== Sus scrofa TCP1 – T-complex protein 1 subunit alpha ==

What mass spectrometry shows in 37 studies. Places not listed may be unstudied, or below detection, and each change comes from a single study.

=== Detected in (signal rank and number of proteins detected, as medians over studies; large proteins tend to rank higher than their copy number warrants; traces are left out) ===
* peripheral blood mononuclear cells [no. 86 of 2800 (1 study)]
* pancreatic ductal organoids [no. 220 of 8300 (1 study)]
* IPEC-J2 cells [no. 120 of 2000 (1 study)]
* IPEC-J2 cells (Sus scrofa with Salmonella enterica) [no. 140 of 2100 (1 study)]
* airway leukocytes [no. 160 of 2400 (1 study)]
* endometrium [no. 240 of 5100 (1 study)]
* left atrium [no. 260 of 5200 (1 study)]
* jejunum [no. 220 of 3500 (1 study)]
* granulosa cells [no. 230 of 3700 (2 studies, 120 to 340)]
* left ventricle [no. 280 of 5000 (1 study)]
* right atrium [no. 280 of 5200 (1 study)]
* sperm [no. 170 of 1800 (1 study)]
* cerebral cortex [no. 280 of 4600 (1 study)]
* caudate nucleus [no. 320 of 5100 (1 study)]
* lung lower lobe [no. 280 of 3200 (1 study)]
* lung upper lobe [no. 260 of 2900 (1 study)]
* small intestine submucosa [no. 190 of 1300 (1 study)]
* right ventricle [no. 390 of 5000 (1 study)]
* duodenum [no. 330 of 3500 (1 study)]
* jejunum (Sus scrofa domesticus with Porcine epidemic diarrhea virus) [no. 210 of 1300 (1 study)]
* ileum [no. 350 of 3300 (1 study)]
* sperm [no. 260 of 1700 (1 study)]
* anterior pituitary cells [no. 530 of 6400 (1 study)]
* jejunum [no. 240 of 1300 (1 study)]
* distal colon [no. 400 of 3200 (1 study)]
* pancreas [no. 600 of 6500 (2 studies, 520 to 670)]
* liver [no. 480 of 3700 (2 studies, 380 to 590)]
* breast [no. 370 of 2200 (1 study)]
* longissimus dorsi muscle [no. 570 of 5100 (1 study)]
* kidney [no. 480 of 3300 (1 study)]
* stomach pylorus [no. 470 of 3000 (1 study)]
* lung [no. 590 of 4600 (1 study)]
* lung [no. 580 of 4200 (2 studies, 200 to 950)]
* oocytes [no. 370 of 1700 (1 study)]
* heart [no. 330 of 1400 (1 study)]
* cecum [no. 550 of 3500 (1 study)]
* skeletal muscle [no. 490 of 1900 (2 studies, 380 to 600)]
* heart left ventricle [no. 570 of 2400 (2 studies, 400 to 740)]
* stomach fundus [no. 600 of 2400 (1 study)]
* glomerulus [no. 470 of 1400 (1 study)]
* heart [no. 650 of 2400 (1 study)]
* proximal colon [no. 820 of 3500 (1 study)]
* vocal fold [no. 560 of 1600 (1 study)]
* artery [no. 660 of 2100 (1 study)]
* fermented sausage (Sus scrofa with Lactococcus lactis) [no. 800 of 1900 (1 study)]

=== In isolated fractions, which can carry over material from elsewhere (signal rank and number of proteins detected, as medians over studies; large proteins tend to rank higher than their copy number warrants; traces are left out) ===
* liver, microsomes [no. 79 of 1600 (1 study)]
* liver, cytosol [no. 180 of 1300 (1 study)]
* heart, extracellular matrix [no. 120 of 530 (1 study)]
* liver, microsomes [no. 280 of 1800 (1 study)]
* breast, decellularized extracellular matrix [no. 290 of 1300 (1 study)]
* kidney, cytosol [no. 370 of 1600 (1 study)]
* artery, decellularized extracellular matrix [no. 610 of 2400 (1 study)]
* gastric parietal cells, tubulovesicles [no. 690 of 2400 (1 study)]